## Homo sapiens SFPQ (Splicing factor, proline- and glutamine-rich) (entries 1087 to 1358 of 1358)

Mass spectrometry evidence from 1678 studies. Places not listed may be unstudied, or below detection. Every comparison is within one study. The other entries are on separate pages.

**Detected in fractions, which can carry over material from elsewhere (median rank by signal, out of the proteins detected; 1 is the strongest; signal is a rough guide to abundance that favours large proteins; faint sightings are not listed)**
- HIPEC cells, extracellular vesicles | #380 of 2200 (1 study)
- RPMI 8226 cells, cell surface | #430 of 2900 (2 studies, 360 to 490)
- dental pulp stem cells, culture medium | #380 of 2300 (1 study)
- 3D bone model, culture medium | #380 of 2300 (1 study)
- A431 cells, culture medium | #270 of 1100 (1 study)
- retinal pigment epithelium, mitochondria-enriched fraction | #520 of 4100 (1 study)
- iPSC-derived astrocytes, culture medium | #460 of 3100 (1 study)
- HEK293T cells, microsomes | #650 of 6400 (1 study)
- AC16 cells, extracellular vesicles | #370 of 2000 (1 study)
- THP-1 macrophages, culture medium | #270 of 1100 (2 studies, 240 to 300)
- SUP-B15 cells, cell surface | #400 of 2300 (1 study)
- H69AR cells, membranes | #240 of 830 (1 study)
- MOLM-14 cells, extracellular vesicles | #450 of 2800 (1 study)
- HCT116 cells, extracellular vesicles | #360 of 1800 (1 study)
- 16HBE14o- cells, extracellular vesicles | #290 of 1200 (1 study)
- HaCaT cells, culture medium | #290 of 1100 (1 study)
- glioblastoma cells, culture medium | #410 of 2300 (2 studies, 340 to 490)
- LAPC-4 cells, extracellular vesicles | #650 of 5600 (1 study)
- liver, RIPA-insoluble fraction | #340 of 1600 (1 study)
- SiHa cells, cytoplasm | #400 of 2200 (1 study)
- Man-13 embryonic stem cells, culture medium | #420 of 2300 (1 study)
- induced pluripotent stem cells, culture medium | #350 of 1600 (1 study)
- PC-3 cells, membranes | #610 of 4600 (1 study)
- fibroblasts, mitochondria | #440 of 2300 (1 study)
- IMR-90 cells, lysosomes | #330 of 1300 (1 study)
- glomerulus, extracellular matrix-enriched fraction | #300 of 1100 (1 study)
- Jurkat cells, SMA-resistant membranes | #360 of 1500 (1 study)
- K562 cells, extracellular vesicles | #320 of 1200 (1 study)
- myoblasts, membranes | #520 of 3000 (1 study)
- pancreatic stellate cells, culture medium | #440 of 2100 (1 study)
- HEK293F cells, cytosol | #520 of 2900 (1 study)
- BEL-1 cells, cell surface | #460 of 2300 (1 study)
- bronchial epithelial cells, mucus | #610 of 4000 (1 study)
- HEK293T cells, gel filtration complex fractions | #380 of 1500 (1 study)
- MHCCLM3 cells, extracellular vesicles | #370 of 1500 (1 study)
- HBEC34-KT cells, culture medium | #360 of 1400 (1 study)
- HEK293 cells, cytosol | #450 of 2200 (2 studies, 170 to 740)
- aorta, whole extract | #430 of 2000 (1 study)
- MHCC97L cells, extracellular vesicles | #370 of 1500 (1 study)
- SK-N-BE(2)-C cells, plasma membrane | #690 of 4900 (1 study)
- HUVEC, culture medium | #550 of 3100 (1 study)
- SEM cells, cell surface | #480 of 2400 (1 study)
- liver, RIPA-soluble fraction | #470 of 2200 (1 study)
- Ewing sarcoma xenograft tumors, plasma membrane (Homo sapiens with Mus musculus) | #430 of 1800 (1 study)
- retina, extracellular vesicles | #360 of 1300 (1 study)
- fibroblasts, organelles (Homo sapiens with Murine respirovirus) | #830 of 6700 (1 study)
- BV-173 cells, cell surface | #510 of 2500 (1 study)
- trophectoderm stem cells, nanovesicles | #470 of 2100 (1 study)
- H1975 cells, culture medium | #360 of 1200 (1 study)
- AMO-1 cells, cell surface | #530 of 2600 (3 studies, 150 to 620)
- myotubes, culture medium | #520 of 2500 (1 study)
- glomerulus, cellular fraction | #520 of 2300 (1 study)
- cerebral cortex, sarkosyl-insoluble fraction | #470 of 1800 (1 study)
- SK-N-AS cells, plasma membrane | #720 of 4400 (1 study)
- MM.1S cells, cell surface | #590 of 2900 (1 study)
- MIHA cells, extracellular vesicles | #470 of 1800 (1 study)
- stem cells from human exfoliated deciduous teeth, culture medium | #520 of 2100 (1 study)
- NB-EBC1 cells, plasma membrane | #800 of 5000 (1 study)
- HAP1 cells, mitochondria | #610 of 2700 (1 study)
- metastatic melanoma tissue, extracellular vesicles | #920 of 6000 (1 study)
- umbilical vein endothelial cells, mitochondria | #640 of 2900 (1 study)
- brain, sarkosyl-insoluble fraction | #600 of 2500 (1 study)
- KOPN-8 cells, cell surface | #550 of 2100 (1 study)
- HepG2 cells, mitochondria | #500 of 1700 (1 study)
- angular gyrus, Sarkosyl-soluble fraction | #780 of 4000 (1 study)
- TOM-1 cells, cell surface | #590 of 2300 (1 study)
- U2OS cells, mitochondria | #570 of 2100 (1 study)
- hippocampus, RIPA buffer extract | #820 of 4200 (1 study)
- NBL-S cells, plasma membrane | #890 of 4800 (1 study)
- C91/PL cells, virions (Homo sapiens with Human T-lymphotropic virus 1) | #590 of 2100 (1 study)
- HEK293 cells, mitochondria | #760 of 3400 (5 studies, 160 to 1200)
- plasma cells, cell surface | #780 of 3500 (1 study)
- HEK293T cells, lysosomes | #710 of 2700 (1 study)
- nasal epithelial cells, mucus | #860 of 4000 (1 study)
- vascular smooth muscle cells, extracellular vesicles | #880 of 3900 (1 study)
- A549 cells, early endosomes (Homo sapiens with Influenza A virus) | #1200 of 7400 (1 study)
- induced pluripotent stem cells, mitochondria-enriched membranes | #840 of 3300 (1 study)
- iPSC-derived astrocytes, extracellular vesicles (Homo sapiens with JC polyomavirus) | #890 of 3600 (1 study)
- Huh7 cells, cytoplasm | #1100 of 5700 (1 study)
- HEK293T cells, mitochondria | #780 of 2700 (1 study)
- HEK293T cells, extracellular vesicles | #980 of 4200 (1 study)
- cerebral cortex, synaptoneurosomes | #1100 of 5400 (1 study)
- HEK293 cells, polysome fractions 9-10 | #830 of 2900 (1 study)
- liver, microsomes | #1000 of 3800 (1 study)
- A549 cells, late endosomes (Homo sapiens with Influenza A virus) | #1600 of 7200 (1 study)
- foreskin fibroblasts, cytoplasm | #1400 of 5900 (1 study)
- neuroblastoma xenograft, plasma membrane | #1300 of 4400 (1 study)
- IMR-5 cells, plasma membrane | #1300 of 4500 (1 study)
- angular gyrus, sarkosyl-insoluble fraction | #1700 of 7500 (1 study)

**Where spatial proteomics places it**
- nucleus | U2OS cells, NCI-H1568 cells, NCI-H1975 cells, NCI-H2009 cells, NCI-H727 cells, MRC-5 cells, liver, HEK293 cells, SGBS adipocytes, SGBS preadipocytes, THP-1 cells, iNeurons, CFBE41o- cells

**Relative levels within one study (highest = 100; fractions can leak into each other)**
- bone cancer cell lines 100, endometrium cancer cell lines 90, haematopoietic and lymphoid cancer cell lines 80, autonomic ganglia cancer cell lines 78, down to thyroid cancer cells 38
- fractions of HEK293 cells: whole 100, crude membranes 77, cytosol 69, plasma membrane 8
- embryoid bodies 100, induced pluripotent stem cells 75, foreskin fibroblasts 49
- HT-29 cells 100, induced pluripotent stem cells 91, RKO cells 56
- cerebral cortex 100, striatum 77, cerebellar cortex 57, medial ganglionic eminence 56, down to spinal cord 35
- PNT2 cells membranes 100, SK-BR-3 cells membranes 84, Caco-2 cells membranes 21
- induced pluripotent stem cells 100, iPSC-derived endothelial cells 33, HUVEC 24
- fractions of trophectoderm stem cells: whole 100, nanovesicles 56
- stromal vascular fraction 100, white adipose tissue 58, adipocytes 43
- PANC-1 cells 100, SW1990 cells 63, MIA PaCa-2 cells 59, HPAC cells 57, down to Panc 10.05 cells 39
- PANC-1 cells 100, PANC-1 and stellate cell co-culture 78, pancreatic stellate cells 21
- gastric tumor tissue immune cells 100, gastric tumor tissue 59, gastric tumor stroma 49
- fractions of neural stem cells: nucleus 100, whole 22, cytosol 13
- fractions of HEK293T cells: whole 100, microsomes 74, REEP5-positive ER membrane vesicles 37
- fractions of HEK293T cells: whole 100, microsomes 47, SEC61b-positive ER membrane vesicles 37
- fractions of MDA-MB-231 cells: small extracellular vesicles 100, blebbisomes 46, large extracellular vesicles 31, motile vesicles 22

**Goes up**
- primary human brain astrocytes cultured from healthy cortical tissue | HIV-1 and SARS-CoV-2 co-infection vs mock | 1.4-fold (n=3)
- large extracellular vesicles isolated from blood plasma of healthy adults | 7 days storage vs immediate processing, citrate tube | quantified only in Citrate 7 d (n=3)
- surgically resected breast tissue from patients with triple-negative breast cancer | triple-negative breast tumor vs matched adjacent non-tumor tissue | 1.7-fold (n=9)
- brain microvessels isolated from post-mortem human cortex | development group (neonates and infants) vs children and adults | 1.8-fold (n=10)
- human FreeStyle 293-F (HEK293) suspension cells | AAV5 triple transfection (72 h) vs mock transfection | 1.6-fold (n=3)
- human HT-29 colorectal adenocarcinoma cells | 25 µM mitragynine (24 h) vs DMSO vehicle | 1.7-fold (n=5)
- human HT-29 colorectal adenocarcinoma cells | 50 µM mitragynine (24 h) vs DMSO vehicle | 1.7-fold (n=5)
- small extracellular vesicles from the supernatant of human iPSC-derived astrocytes | JC polyomavirus infection (day 14) vs mock infection | 2.4-fold (n=4)
- small extracellular vesicles from the supernatant of human iPSC-derived astrocytes | JC polyomavirus infection (day 21) vs mock infection | 3.5-fold (n=4)
- small extracellular vesicles from the supernatant of human iPSC-derived astrocytes | JC polyomavirus infection (day 28) vs mock infection | 6-fold (n=4)
- human NGN3-inducible iPSC-derived neurons (NGN3m line) differentiated in culture | day 3 vs day 0 of doxycycline-induced NGN3 differentiation | 1.6-fold (n=3)
- human NGN3-inducible iPSC-derived neurons (NGN3m line) differentiated in culture | day 5 vs day 0 of doxycycline-induced NGN3 differentiation | 2.2-fold (n=3)
- human Ff-I01 iPSCs differentiated into hepatocyte-like cells in 2D culture | day 4 of differentiation vs day 0 iPSCs | 1.4-fold (n=2)
- human Ff-I01 iPSCs differentiated into hepatocyte-like cells in 2D culture | day 7 of differentiation vs day 0 iPSCs | 2.1-fold (n=3)
- human Ff-I01 iPSCs differentiated into hepatocyte-like cells in 2D culture | day 9 of differentiation vs day 0 iPSCs | 1.8-fold (n=3)
- human Ff-I01 iPSCs differentiated into hepatocyte-like cells in 2D culture | day 11 of differentiation vs day 0 iPSCs | 1.6-fold (n=3)
- human Ff-I01 iPSCs differentiated into hepatocyte-like cells in 2D culture | day 13 of differentiation vs day 0 iPSCs | 1.4-fold (n=3)
- liver tissue from patients with hepatocellular carcinoma | hepatocellular carcinoma tumor vs adjacent non-tumor tissue | 1.8-fold (n=124)
- RIPA-soluble protein fraction of human liver tissue | alcohol-related cirrhosis vs healthy liver | 1.5-fold (n=11)
- surgically resected lung tissue from lung adenocarcinoma patients | lung adenocarcinoma vs matched adjacent normal lung | 1.7-fold (n=22)
- early-stage non-small cell lung cancer tumours | large cell neuroendocrine carcinoma vs adenocarcinoma | 1.3-fold (n=10)
- human MCF-7 breast cancer cells FACS-sorted from 3D spheroids | co-culture with neural progenitor cells vs spheroids alone | 1.5-fold (n=4)
- mitochondria isolated from COX4I1-knockout human MOLM-13 leukemia cells | wild-type COX4I1 cDNA vs empty vector | 1.6-fold (n=3)
- extracellular vesicles secreted by human MOLM-14 acute myeloid leukemia cells | 100 nM crenolanib vs DMSO control | 1.6-fold (n=3)
- extracellular vesicles secreted by human MOLM-14 acute myeloid leukemia cells | 10 nM crenolanib plus 50 nM HPI-1 vs DMSO control | 1.5-fold (n=3)
- formalin-fixed paraffin-embedded pancreas tissue from people | acinar cell carcinoma vs normal | 1.6-fold (n=9)
- formalin-fixed paraffin-embedded pancreas tissue from people | pancreatoblastoma vs normal | 2.2-fold (n=9)
- vastus lateralis muscle of healthy young men | 14 days of knee-brace immobilization vs baseline | 1.6-fold (n=18)
- formalin-fixed paraffin-embedded soft tissue sarcoma tumours from patients | synovial sarcoma vs undifferentiated pleomorphic sarcoma | 1.9-fold (n=8)
- laser-microdissected grey matter of temporal cortex from human post-mortem brain | semantic dementia vs non-demented controls | 2-fold (n=22)
- culture supernatant of human THP-1 cells | TNF plus cycloheximide (24 h) vs before treatment | 1.9-fold (n=4)
- culture supernatant of human U937 cells | TNF plus Smac mimetic plus IDN-6556 (7 h) vs untreated | 2.4-fold (n=4)
- uterine fibroid tissue from women undergoing surgery vs uterine myometrium tissue from women undergoing surgery for uterine fibroids | fibroid vs myometrium | 1.3-fold (n=39)

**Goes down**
- extracellular vesicles isolated from human amniotic fluid | term vs second trimester gestation | 1.7-fold (n=6)
- primary B cells isolated from human peripheral blood and cultured | EBV infection (14 days) vs uninfected | 1.3-fold (n=3)
- primary B cells isolated from human peripheral blood and cultured | EBV infection (28 days) vs uninfected | 1.3-fold (n=3)
- chronically stimulated human primary CD8+ T cells expanded in culture | TWS119 (7 µmol/L) vs DMSO | 2.9-fold (n=3)
- human cerebral organoids derived from stem cells | day 120 vs day 0 of differentiation | 1.4-fold (n=4)
- human neocortex-derived neuroepithelial stem cell cultures | 60 days of differentiation vs undifferentiated stem cells | 1.7-fold (n=3)
- human neocortex-derived neuroepithelial stem cell cultures | 90 days of differentiation vs undifferentiated stem cells | 1.9-fold (n=3)
- human neocortex-derived neuroepithelial stem cell cultures | 120 days of differentiation vs undifferentiated stem cells | 1.5-fold (n=2)
- acid-extracted nuclear proteins from human H9 embryonic stem cells | passage 9 of conversion vs primed hESCs | 2-fold (n=4)
- extracellular vesicles from human HEK-293T cells | TSPAN2 overexpression vs CD63 overexpression | 2-fold (n=3)
- extracellular vesicles from human HEK-293T cells | TSPAN3 overexpression vs CD63 overexpression | 1.8-fold (n=3)
- human HEK293T cells | cysteine-free medium vs complete medium (24 h) | 1.6-fold (n=4)
- human HEK293T cells | MG132 vs DMSO in cysteine-free medium | 1.8-fold (n=4)
- lysosomes purified from human HEK293T cells | LYSET knockout vs wild type | 2.1-fold (n=3)
- human induced pluripotent stem cells undergoing hepatogenic differentiation | day 12 of hepatogenic differentiation vs day 0 undifferentiated | 2-fold (n=4)
- human induced pluripotent stem cells undergoing hepatogenic differentiation | day 12 of HC3X differentiation vs day 0 undifferentiated | 2.4-fold (n=4)
- human induced pluripotent stem cells undergoing hepatogenic differentiation | day 20 of HC3X differentiation vs day 0 undifferentiated | 3.4-fold (n=4)
- human HL-60 acute myeloid leukemia cells | venetoclax-azacitidine resistant subline vs parental | 1.6-fold (n=4)
- human hTERT RPE-1 retinal pigment epithelial cells | ionizing radiation-induced senescence vs proliferating cells | 2.4-fold (n=4)
- proliferative early-passage human IMR90 lung fibroblasts | Inflachromene (5 days) vs untreated | 1.6-fold (n=3)
- human iPSC-derived NGN2-induced glial-free excitatory neurons (igNeurons) differentiated from iPSCs | day 40 neurons vs undifferentiated iPSCs | 2.5-fold (n=3)
- human iPSC-derived cardiomyocytes | day 60 vs day 5 of maturation, wild type | 2.7-fold (n=3)
- human iPSC-derived cardiomyocytes | day 60 vs day 5 of maturation, cTnC D65A mutant | 3.3-fold (n=3)
- human iPSC-derived endothelial cells vs human induced pluripotent stem cells | iPSC-derived endothelial cells (day 21) vs undifferentiated iPSCs | 2.9-fold (n=3)
- human induced pluripotent stem cells differentiated into keratinocytes in culture | day 17 of differentiation vs day 0 | 1.6-fold (n=5)
- human Ff-I01 iPSCs differentiated into hepatocyte-like cells in 2D culture | day 21 of differentiation vs day 0 iPSCs | 1.3-fold (n=3)
- NP-40-soluble proteins of human K562 cells | heat shock (0 h recovery) vs mock shock | 1.3-fold (n=3)
- lysosomes isolated by Lyso-IP from human K562 CRISPRi cells (total lysosomal extract) | ATP6V1E1 knockdown vs non-targeting control | 1.6-fold (n=3)
- kidney organoids differentiated from human induced pluripotent stem cells | day 34 vs day 22 of differentiation | 1.9-fold (n=3)
- immortalized human KM155C25 skeletal muscle satellite cells | differentiation day 4 (96 h) vs proliferating myoblasts (day -1) | 1.4-fold (n=3)
- membrane proteins from human lung adenocarcinoma cell lines | CL1-5 cell line vs CL1-0 cell line | 4.5-fold (n=3)
- monocyte-derived myeloid cells from healthy human blood donors vs monocytes from healthy human blood donors | M1 macrophages vs monocytes | 1.7-fold (n=3)
- monocyte-derived myeloid cells from healthy human blood donors vs monocytes from healthy human blood donors | M2 macrophages vs monocytes | 1.6-fold (n=3)
- human MDA-MB-231 breast cancer cells | palbociclib (7 days) vs DMSO, in serum-containing medium | 2.6-fold (n=2)
- human MDA-MB-231 breast cancer cells | palbociclib (7 days) vs DMSO, serum-free medium for the last 24 h | 2.1-fold (n=3)
- serum-free culture medium of human MDA-MB-231 breast cancer cells | palbociclib (7 days) vs DMSO | 1.6-fold (n=3)
- WHO grade I meningioma tumour tissue from patients | formalin-fixed paraffin-embedded vs fresh frozen preservation | 1.6-fold (n=8)
- human NCI-H510 small cell lung cancer cells with doxycycline-inducible ONECUT2 | ONECUT2 induction with doxycycline vs uninduced | 1.6-fold (n=4)
- pancreatic cells differentiated in vitro from human embryonic stem cell line HUES8 | day 59 duct-like organoids vs day 13 pancreatic progenitors | 1.7-fold (n=3)
- human PaTu-8902 pancreatic cancer cells | 500 nM brequinar (7 days) vs DMSO | 1.4-fold (n=3)
- human PaTu-8902 pancreatic cancer cells | 5 uM brequinar (7 days) vs DMSO | 1.5-fold (n=3)
- human PC3 prostate cancer cells vs human RWPE-1 benign prostate epithelial cells | PC3 prostate cancer cells vs benign RWPE-1 cells, both in MEM | 1.6-fold (n=3)
- single human PC3 prostate cancer cells | cisplatin-induced drug-resistant cells vs parental | 1.7-fold (n=72)
- human ReNcell neural stem cells differentiated into neurons | day 8 vs day 0 of neuronal induction, 2D culture | 1.5-fold (n=2)
- human ReNcell neural stem cells differentiated into neurons | day 18 vs day 0 of neuronal induction, 2D culture | 1.7-fold (n=2)
- human ReNcell neural stem cells differentiated into neurons | day 18 vs day 0 of neuronal induction, 3D culture | 1.5-fold (n=2)
- human RPE1 cells arrested in G1 with palbociclib | palbociclib 6 days vs 2 days | 1.4-fold (n=3)
- human RPE1 cells arrested in G1 with palbociclib | palbociclib alone (enlarged) vs palbociclib plus Torin1 for 6 days | 1.4-fold (n=3)
- human RPE1 cells arrested in G1 with palbociclib | enlarged cells vs contact-inhibited cells, both in palbociclib for 6 days | 1.4-fold (n=3)
- DNA-cross-linked proteins purified (PxP) from human RPE1 cells | 6 h recovery vs no recovery after 1.75 mM formaldehyde, wild type | 2.5-fold (n=3)
- postoperative abdominal drain fluid from patients after pancreatic surgery | postoperative leakage vs no leakage, day 1 after surgery | 1.5-fold (n=14)
- human WI-38 fibroblast cells | aging vs control | 2.5-fold

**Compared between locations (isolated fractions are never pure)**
- Homo sapiens | embryonal carcinoma cells vs foreskin fibroblasts | 1.6-fold higher (n=3)
- Homo sapiens | primary adipocytes vs stromal vascular fraction | 2.3-fold lower (n=7)
- guanidine-HCl extracts of thoracic aortic aneurysm tissue from patients | anion exchange late peak vs protein extract | 15-fold lower (n=4)
- archival FFPE triple-negative breast cancer tissue, laser-microdissected cellular neighborhoods | immune-enriched vs tumor-enriched cellular neighborhood | 1.6-fold lower (n=4)
- Homo sapiens culture medium | CAF secretome vs colorectal cancer cell secretome | 1.5-fold lower (n=9)
- Homo sapiens CD4+ T cells | nucleus vs cytosol, resting cells | 9.1-fold higher (n=3)
- Homo sapiens cultured cells | nucleus vs cytoplasm in mock-infected cells | 45-fold higher (n=4)
- formalin-fixed paraffin-embedded mid-gestation human fetal brain tissue (14-16 gestational weeks) | dorsal subventricular zone vs cerebral cortex | 2.2-fold lower (n=6)
- Homo sapiens | embryonic stem cells vs foreskin fibroblasts | 1.7-fold higher (n=3)
- laser-capture microdissected formalin-fixed lung tissue from humans | epithelium overlying fibroblastic foci vs IPF alveoli | 1.5-fold higher (n=11)
- Homo sapiens | fibroblasts vs iPSCs | 1.5-fold lower (n=3)
- Homo sapiens | foreskin fibroblasts vs H9 embryonic stem cells | 1.6-fold lower (n=3)
- Homo sapiens | foreskin fibroblasts vs HS980 embryonic stem cells | 1.6-fold lower (n=3)
- Homo sapiens foreskin fibroblasts | nuclear vs cytoplasmic fraction, mock-infected | 78-fold higher (n=3)
- Homo sapiens hCMEC/D3 cells | plasma membrane vs crude membrane in hCMEC/D3 cells | 1.6-fold lower (n=3)
- Homo sapiens HEK293 cells | plasma membrane vs whole cell lysate | 13-fold lower (n=3)
- Homo sapiens HEK293F cells | nuclear fraction vs cytoplasmic fraction | 21-fold higher (n=4)
- human HEK293T cells expressing cleavable epitope-tagged REEP5 | microsomes vs cell lysate | 1.5-fold lower (n=3)
- human HEK293T cells expressing cleavable epitope-tagged SEC61b | microsomes vs cell lysate | 2.1-fold lower (n=3)
- Homo sapiens | HUVECs vs iPSCs | 3.9-fold lower (n=3)
- Homo sapiens iPSC-derived cortical neurons | neurites vs somata, wild-type ZNF804A | 2.4-fold lower (n=5)
- sorted cells of the IDH1-mutant astrocytoma-derived line LGG275 after growth factor withdrawal | CD44-negative GLAST-negative oligodendrocyte-like cells vs CD44-positive GLAST-positive astrocyte-like cells | 1.9-fold higher (n=3)
- Homo sapiens | low-density vs normal-density neutrophils, both from G-CSF-treated donors | 1.5-fold higher (n=6)
- extracellular vesicles from human MDA-MB-231 breast cancer cells | MoVes vs small EVs | 4.2-fold lower (n=3)
- human neural stem cells | nucleus vs whole cell input | 3.9-fold higher (n=4)
- human neural stem cells | nucleus vs cytosol | 6.7-fold higher (n=4)
- Homo sapiens | stroma vs tumor epithelium | 2-fold lower (n=15)
- Homo sapiens | PC3 vs 22RV1 cells, both vehicle controls in full medium | 1.7-fold lower (n=2)
- Homo sapiens | RKO cells vs iPSCs | 1.6-fold lower (n=3)
- formalin-fixed paraffin-embedded mid-gestation human fetal brain tissue (14-16 gestational weeks) | spinal cord vs cerebral cortex | 2.8-fold lower (n=6)
- human SW480 colorectal cancer cells | small extracellular vesicles vs cell lysate | quantified only in SW480 lysate (n=3)
- human SW480 colorectal cancer cells | small membrane-bound remnants vs cell lysate | 11-fold lower (n=3)
- human SW620 colorectal cancer cells | small membrane-bound remnants vs cell lysate | 13-fold lower (n=3)
- Homo sapiens trophectoderm stem cells | extruded nanovesicles vs whole cell lysate | 2.1-fold lower (n=5)
- Homo sapiens | whole adipose tissue vs stromal vascular fraction | 1.6-fold lower (n=7)

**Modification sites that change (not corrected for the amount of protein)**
- K208 acetylation (P23246): human JJN3 multiple myeloma cells | KANSL2 knockout vs wild type | 2.1-fold higher (n=4)
- K211 acetylation (P23246): human JJN3 multiple myeloma cells | KANSL2 knockout vs wild type | 2-fold higher (n=4)
- K703 acetylation (P23246): human HAP1 cells | MS-275 (3 µM, 24 h) vs untreated | 2.1-fold higher (n=3)
- K703 acetylation (P23246): human HAP1 cells | HDAC3 knockout with catalytically inactive HDAC3 vs wild type | 1.7-fold higher (n=3)
- K703 acetylation (P23246): human JJN3 multiple myeloma cells | KANSL2 knockout vs wild type | 1.7-fold higher (n=4)
- S268 phosphorylation (P23246): human PANC-1 pancreatic carcinoma cells | vvDD-IL2 vaccinia virus infection vs mock | 2.2-fold higher (n=4)
- S273 phosphorylation (P23246): human OVCAR5 ovarian cancer cells | cisplatin for 24 h vs untreated, V5-CT45 cells | 2.3-fold lower (n=4)
- S273 phosphorylation (P23246): human retinal pigment epithelial cells | USP7 inhibitor (2 h) vs untreated | 1.7-fold higher (n=3)
- S273 phosphorylation (P23246): human retinal pigment epithelial cells | USP7 inhibitor (4 h) vs untreated | 2.1-fold higher (n=2)
- S275 phosphorylation (P23246): human SW837 colorectal cancer cells | MRTX1257 (72 h) vs DMSO | 1.5-fold lower (n=4)
- S283 phosphorylation (P23246): human PANC-1 pancreatic carcinoma cells | vvDD-IL2 vaccinia virus infection vs mock | 2.7-fold higher (n=4)
- S283 phosphorylation (P23246): human retinal pigment epithelial cells | USP7 inhibitor (4 h) vs untreated | 3.5-fold higher (n=2)
- S283 phosphorylation (P23246): human retinal pigment epithelial cells | okadaic acid vs untreated | 3.8-fold higher (n=3)
- S283 phosphorylation (P23246): human SW-480 colorectal adenocarcinoma cells | LB-100 (4 µM, 12 h) vs untreated | 3-fold higher (n=4)
- S33 phosphorylation (P23246): human A549 cells | HBSS starvation (1 h) vs fed DMEM | 2.8-fold lower (n=6)
- S33 phosphorylation (P23246): human pluripotent stem cells differentiating into cerebral organoids | 8 days vs 0 min of differentiation | 1.3-fold lower (n=4)
- S33 phosphorylation (P23246): human U251 glioblastoma cells | 10 µM ALGERNON (72 h) vs untreated | 1.8-fold higher (n=4)
- S496 phosphorylation (P23246): human retinal pigment epithelial cells | USP7 inhibitor (2 h) vs untreated | 3.6-fold higher (n=3)
- S496 phosphorylation (P23246): human retinal pigment epithelial cells | USP7 inhibitor (4 h) vs untreated | 3.1-fold higher (n=2)
- S496 phosphorylation (P23246): human retinal pigment epithelial cells | okadaic acid vs untreated | 1.4-fold lower (n=3)
- S521 phosphorylation (P23246): human SW-480 colorectal adenocarcinoma cells | LB-100 (4 µM, 12 h) vs untreated | 1.8-fold higher (n=4)
- S596 phosphorylation (P23246): human retinal pigment epithelial cells | okadaic acid vs untreated | 3-fold higher (n=3)
- S598 phosphorylation (P23246): human PANC-1 pancreatic carcinoma cells | vvDD-IL2 vaccinia virus infection vs mock | 1.5-fold higher (n=4)
- S626 phosphorylation (P23246): human cardiac myocytes (HCM) in culture | 10% serum (10 min) vs untreated | 3.2-fold higher (n=4)
- S626 phosphorylation (P23246): human PANC-1 pancreatic carcinoma cells | vvDD-IL2 vaccinia virus infection vs mock | 1.6-fold higher (n=4)
- T226 phosphorylation (P23246): human A549 cells | HBSS starvation (1 h) vs fed DMEM | 1.6-fold lower (n=6)
- T226 phosphorylation (P23246): human HCT116 cells | Salmonella infection (30 min) vs uninfected | 4.4-fold lower (n=3)
- T226 phosphorylation (P23246): human HCT116 cells | Salmonella infection (2 h) vs uninfected | 6.7-fold lower (n=3)
- T226 phosphorylation (P23246): human MIA PaCa-2 cells | 10% serum (10 min) vs untreated | 3.7-fold lower (n=4)
- T226 phosphorylation (P23246): human pluripotent stem cells differentiating into cerebral organoids | 4 days vs 0 min of differentiation | 1.4-fold lower (n=4)
- T226 phosphorylation (P23246): human pluripotent stem cells differentiating into cerebral organoids | 8 days vs 0 min of differentiation | 1.5-fold lower (n=4)
- T226 phosphorylation (P23246): human SW-480 colorectal adenocarcinoma cells | LB-100 (4 µM, 12 h) vs untreated | 8.4-fold higher (n=4)
- T226 phosphorylation (P23246): human U2OS osteosarcoma cells | ionizing irradiation vs untreated, urea lysis | 2.4-fold lower (n=3)
- T687 phosphorylation (P23246): human BL-2 Burkitt lymphoma cells | 30 min anti-IgM stimulation vs unstimulated, both with DMSO solvent | 2.5-fold lower (n=2)
- T687 phosphorylation (P23246): human cardiac myocytes (HCM) in culture | 10% serum (10 min) vs untreated | 2.2-fold higher (n=4)
- T687 phosphorylation (P23246): human ML-1 cells | 10% serum (10 min) vs untreated | 1.6-fold higher (n=4)
- T687 phosphorylation (P23246): human PANC-1 pancreatic carcinoma cells | vvDD-IL2 vaccinia virus infection vs mock | 1.3-fold lower (n=4)
- T687 phosphorylation (P23246): human retinal pigment epithelial cells | okadaic acid vs untreated | 3.4-fold higher (n=3)
- T687 phosphorylation (P23246): human RPE-1 retinal pigment epithelial cells | DYRK1A(WT)-SFB overexpression vs parental | 2-fold lower (n=4)
- T687 phosphorylation (P23246): human RPE-1 retinal pigment epithelial cells | kinase-dead DYRK1A(K188R)-SFB vs wild-type DYRK1A-SFB overexpression | 1.9-fold higher (n=4)
- T687 phosphorylation (P23246): human SW-480 colorectal adenocarcinoma cells | LB-100 (4 µM, 12 h) vs untreated | 3.7-fold higher (n=4)
- Y624 phosphotyrosine (P23246): human TMD8 lymphoma cells expressing BTK | BTK L528W vs wild-type BTK, both DMSO-treated | 1.7-fold lower (n=2)
- Y624 phosphotyrosine (P23246): human TMD8 lymphoma cells expressing BTK | pirtobrutinib vs DMSO in wild-type BTK cells | 1.8-fold lower (n=2)
- Y624 phosphotyrosine (P23246): human TMD8 lymphoma cells expressing BTK | pirtobrutinib vs DMSO in BTK L528W cells | 1.7-fold lower (n=3)
- Y691 tyrosine phosphorylation (P23246): human DOHH2 B-cell lymphoma cells | CSK inhibitor (15 min) vs DMSO | 1.8-fold higher (n=3)
- Y698 phosphorylation (P23246): human BL-2 Burkitt lymphoma cells | 30 min anti-IgM stimulation vs unstimulated, both with DMSO solvent | 4.5-fold higher (n=2)